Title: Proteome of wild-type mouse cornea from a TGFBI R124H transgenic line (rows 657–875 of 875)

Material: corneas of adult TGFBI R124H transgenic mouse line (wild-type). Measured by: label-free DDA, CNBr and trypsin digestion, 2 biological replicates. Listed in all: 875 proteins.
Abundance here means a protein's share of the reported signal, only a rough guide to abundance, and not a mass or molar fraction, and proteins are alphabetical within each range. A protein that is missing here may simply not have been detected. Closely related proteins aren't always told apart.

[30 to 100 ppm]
Cytoplasmic aconitate hydratase (Aco1); Adenosine kinase (Adk); AP-1 complex subunit gamma-1 (Ap1g1); AP-2 complex subunit mu (Ap2m1); ADP-ribosylation factor-like protein 1 (Arl1); Actin-related protein 2/3 complex subunit 3 (Arpc3); ATP synthase peripheral stalk subunit d, mitochondrial (Atp5pd); Barrier-to-autointegration factor (Banf1); Carbonic anhydrase 2 (Ca2); Ceruloplasmin (Cp); Peroxisomal carnitine O-octanoyltransferase (Crot); Desmoglein-3 (Dsg3); EF-hand domain-containing protein D2 (Efhd2).
Eukaryotic translation initiation factor 2 subunit 3, Y-linked (Eif2s3y/Eif2s3x); Eukaryotic translation initiation factor 3 subunit B (Eif3b); Eukaryotic translation initiation factor 3 subunit F (Eif3f); rRNA 2'-O-methyltransferase fibrillarin (Fbl/Fbll1); Peptidyl-prolyl cis-trans isomerase FKBP2 (Fkbp2); Alanine aminotransferase 1 (Gpt); Trifunctional enzyme subunit alpha, mitochondrial (Hadha); GTPase HRas (Hras/Nras); Stress-70 protein, mitochondrial (Hspa9); Isocitrate dehydrogenase [NAD] subunit alpha, mitochondrial (Idh3a); Ig gamma-3 chain C region (Ighg3); Glutathione S-transferase LANCL1 (Lancl1); Mitogen-activated protein kinase 3 (Mapk3).
Matrilin-4 (Matn4); Glutathione S-transferase 3, mitochondrial (Mgst3); Moesin (Msn); Nephronectin (Npnt); Membrane-associated progesterone receptor component 1 (Pgrmc1); Prolactin-inducible protein homolog (Pip); 26S proteasome regulatory subunit 7 (Psmc2); 26S proteasome non-ATPase regulatory subunit 14 (Psmd14); 26S proteasome non-ATPase regulatory subunit 6 (Psmd6); Arginine--tRNA ligase, cytoplasmic (Rars1); Large ribosomal subunit protein uL13 (Rpl13a); RuvB-like 1 (Ruvbl1); Solute carrier family 2, facilitated glucose transporter member 1 (Slc2a1).
Sepiapterin reductase (Spr); Spermidine synthase (Srm); Thrombospondin-1 (Thbs1); Tight junction protein 2 (Tjp2); Thioredoxin-like protein 1 (Txnl1); SUMO-activating enzyme subunit 2 (Uba2); Ubiquitin-conjugating enzyme E2 L3 (Ube2l3); UDP-glucose 6-dehydrogenase (Ugdh); UDP-glucose:glycoprotein glucosyltransferase 1 (Uggt1); Ubiquitin carboxyl-terminal hydrolase 5 (Usp5); Valine--tRNA ligase (Vars1); Vacuolar protein sorting-associated protein 4B (Vps4b); Exportin-1 (Xpo1).

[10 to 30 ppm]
Very long-chain specific acyl-CoA dehydrogenase, mitochondrial (Acadvl); Acyl-coenzyme A thioesterase 9, mitochondrial (Acot9/Acot10); Actin-related protein 2 (Actr2); Agrin (Agrn); GTP:AMP phosphotransferase AK3, mitochondrial (Ak3); A kinase anchor protein 11 (Akap11); Delta-aminolevulinic acid dehydratase (Alad); Adenine phosphoribosyltransferase (Aprt); Coatomer subunit delta (Arcn1); Rho GDP-dissociation inhibitor 2 (Arhgdib); Sarcoplasmic/endoplasmic reticulum calcium ATPase 2 (Atp2a2); ATP synthase F(0) complex subunit g, mitochondrial (Atp5mg); V-type proton ATPase subunit B, brain isoform (Atp6v1b2); V-type proton ATPase subunit H (Atp6v1h); Flavin reductase (NADPH) (Blvrb); Calumenin (Calu); Caprin-1 (Caprin1); Carbonyl reductase [NADPH] 3 (Cbr3); Carboxylic ester hydrolase (Ces2g); Complement factor B (Cfb); Carbohydrate sulfotransferase 5 (Chst5); Claudin-7 (Cldn7).
Calponin-3 (Cnn3/Cnn2); Collagen alpha-1(III) chain (Col3a1); Coatomer subunit gamma-2 (Copg2); Copine-1 (Cpne1); Cysteine sulfinic acid decarboxylase (Csad); Acyl-CoA-binding protein (Dbi); Dynactin subunit 1 (Dctn1); N(G),N(G)-dimethylarginine dimethylaminohydrolase 1 (Ddah1); ATP-dependent RNA helicase DHX15 (Dhx15); Enoyl-CoA delta isomerase 1, mitochondrial (Eci1); Enhancer of mRNA-decapping protein 4 (Edc4); Epidermal growth factor receptor (Egfr); EH domain-containing protein 1 (Ehd1/Ehd3); Eukaryotic translation initiation factor 3 subunit H (Eif3h); Eukaryotic translation initiation factor 4 gamma 1 (Eif4g1); Echinoderm microtubule-associated protein-like 2 (Eml2); Bifunctional glutamate/proline--tRNA ligase (Eprs1); Endoplasmic reticulum metallopeptidase 1 (Ermp1); S-formylglutathione hydrolase (Esd); Eukaryotic peptide chain release factor subunit 1 (Etf1); Phenylalanine--tRNA ligase beta subunit (Farsb); Fibrinogen alpha chain (Fga).
Fucose mutarotase (Fuom); Trifunctional purine biosynthetic protein adenosine-3 (Gart); Aspartate aminotransferase, cytoplasmic (Got1); COP9 signalosome complex subunit 1 (Gps1); Histone H2A type 2-B (H2ac21); Hydroxyacyl-coenzyme A dehydrogenase, mitochondrial (Hadh); Vigilin (Hdlbp); High mobility group nucleosome-binding domain-containing protein 3 (Hmgn3); Peroxisomal multifunctional enzyme type 2 (Hsd17b4); Interferon-induced 35 kDa protein homolog (Ifi35); Inositol monophosphatase 1 (Impa1); Ras GTPase-activating-like protein IQGAP2 (Iqgap2); Integrin beta-1 (Itgb1); Inter alpha-trypsin inhibitor, heavy chain 4 (Itih4); Inositol 1,4,5-trisphosphate-gated calcium channel ITPR3 (Itpr3); Far upstream element-binding protein 2 (Khsrp); Kininogen-1 (Kng1); LIM domain and actin-binding protein 1 (Lima1); Lysyl oxidase homolog 1 (Loxl1); S-adenosylmethionine synthase isoform type-2 (Mat2a); Myoglobin (Mb); Membrane-bound acylglycerophosphatidylinositol O-acyltransferase MBOAT7 (Mboat7).
Monoglyceride lipase (Mgll); Mitochondrial carrier homolog 2 (Mtch2); NADH-ubiquinone oxidoreductase chain 4 (Mtnd4); N-acetylneuraminate-9-phosphate synthase (Nans); Nucleosome assembly protein 1-like 1 (Nap1l1); Neurobeachin-like protein 2 (Nbeal2); NADH-ubiquinone oxidoreductase 75 kDa subunit, mitochondrial (Ndufs1); E3 ubiquitin-protein ligase NEDD4 (Nedd4); NSFL1 cofactor p47 (Nsfl1c); 5'(3')-deoxyribonucleotidase, cytosolic type (Nt5c); Nuclear pore complex protein Nup93 (Nup93); Pyruvate carboxylase, mitochondrial (Pc); Programmed cell death protein 4 (Pdcd4); Phosphoglucomutase-1 (Pgm1); Periostin (Postn); Serine/threonine-protein phosphatase 2A catalytic subunit alpha isoform (Ppp2ca/Ppp2cb); 5'-AMP-activated protein kinase subunit gamma-1 (Prkag1/Prkag2); Serine protease 23 (Prss23); 26S proteasome regulatory subunit 4 (Psmc1); 26S proteasome regulatory subunit 6B (Psmc4); 26S proteasome regulatory subunit 10B (Psmc6); 26S proteasome non-ATPase regulatory subunit 1 (Psmd1).
Ras-related protein Rab-7a (Rab7a); UV excision repair protein RAD23 homolog A (Rad23a/Rad23b); Histone-binding protein RBBP7 (Rbbp7/Rbbp4); RNA binding motif protein, X-linked-like-1 (Rbmxl1/Rbmx); Retinol-binding protein 3 (Rbp3); Retinaldehyde-binding protein 1 (Rlbp1); Large ribosomal subunit protein eL28 (Rpl28); Small ribosomal subunit protein uS19 (Rps15); Phosphatidylinositol-3-phosphatase SAC1 (Sacm1l); Deoxynucleoside triphosphate triphosphohydrolase SAMHD1 (Samhd1); Stearoyl-CoA desaturase 2 (Scd2/Scd4/Scd3/…); Signal peptidase complex catalytic subunit SEC11A (Sec11a); SEC24 homolog B, COPII coat complex component (Sec24b); Septin-8 (Septin8); Alpha-1-antitrypsin 1-5 (Serpina1e); Leukocyte elastase inhibitor A (Serpinb1a); Splicing factor 3B subunit 1 (Sf3b1); Endophilin-A1 (Sh3gl2/Sh3gl1); Sorting nexin-2 (Snx2); Signal peptidase complex subunit 2 (Spcs2); Spondin-1 (Spon1); Serine/arginine-rich splicing factor 10 (Srsf10).
Heterogeneous nuclear ribonucleoprotein Q (Syncrip); TAR DNA-binding protein 43 (Tardbp); Transmembrane emp24 domain-containing protein 7 (Tmed7); Transmembrane protein 14C (Tmem14c); Transportin-2 (Tnpo2/Tnpo1); Transcription intermediary factor 1-beta (Trim28); Thioredoxin domain-containing protein 5 (Txndc5); UDP-N-acetylhexosamine pyrophosphorylase-like protein 1 (Uap1l1); Ubiquitin-associated protein 2-like (Ubap2l); Cytochrome b-c1 complex subunit 2, mitochondrial (Uqcrc2); Intermembrane lipid transfer protein VPS13C (Vps13c).

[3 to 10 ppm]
Complex I assembly factor ACAD9, mitochondrial (Acad9); Afadin (Afdn); PRA1 family protein 3 (Arl6ip5); Sodium/potassium-transporting ATPase subunit beta-1 (Atp1b1); Calpain-5 (Capn5); DnaJ homolog subfamily A member 2 (Dnaja2); Dystonin (Dst); Proteasome adapter and scaffold protein ECM29 (Ecpas); 116 kDa U5 small nuclear ribonucleoprotein component (Eftud2); Eukaryotic translation initiation factor 3 subunit J-A (Eif3j1/Eif3j2); Epithelial membrane protein 1 (Emp1); Fibrillin-2 (Fbn2); Fibrinogen beta chain (Fgb); RNA-binding protein FUS (Fus); GMP reductase 1 (Gmpr/Gmpr2); Glycerol-3-phosphate dehydrogenase, mitochondrial (Gpd2); Very-long-chain (3R)-3-hydroxyacyl-CoA dehydratase 2 (Hacd2); Hexokinase-1 (Hk1); Hypoxia up-regulated protein 1 (Hyou1); Isoleucine--tRNA ligase, mitochondrial (Iars2); Isochorismatase domain-containing protein 1 (Isoc1); Lamin-B2 (Lmnb2); Prolow-density lipoprotein receptor-related protein 1 (Lrp1); Mannose-P-dolichol utilization defect 1 protein (Mpdu1).
Nck-associated protein 1 (Nckap1); NADH dehydrogenase [ubiquinone] 1 alpha subcomplex subunit 9, mitochondrial (Ndufa9); NADH dehydrogenase [ubiquinone] iron-sulfur protein 3, mitochondrial (Ndufs3); Netrin-4 (Ntn4); ATP-dependent 6-phosphofructokinase, liver type (Pfkl); Peptidyl-prolyl cis-trans isomerase D (Ppid); Proteasome subunit beta type-1 (Psmb1); 26S proteasome non-ATPase regulatory subunit 5 (Psmd5); Ras-related protein Rab-21 (Rab21); Ras-related protein Rab-2A (Rab2a/Rab2b); Small ribosomal subunit protein eS17 (Rps17); Ribosome-binding protein 1 (Rrbp1); Plasma protease C1 inhibitor (Serping1); Lupus La protein homolog (Ssb); Surfeit locus protein 4 (Surf4); Tight junction protein 1 (Tjp1); Tropomyosin beta chain (Tpm2); Protein unc-45 homolog A (Unc45a); Regulator of nonsense transcripts 1 (Upf1); Ubiquitin carboxyl-terminal hydrolase 24 (Usp24); Prefoldin subunit 3 (Vbp1).

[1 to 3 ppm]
H-2 class I histocompatibility antigen, Q9 alpha chain (H2-Q9/H2-Q8/H2-Q7/…).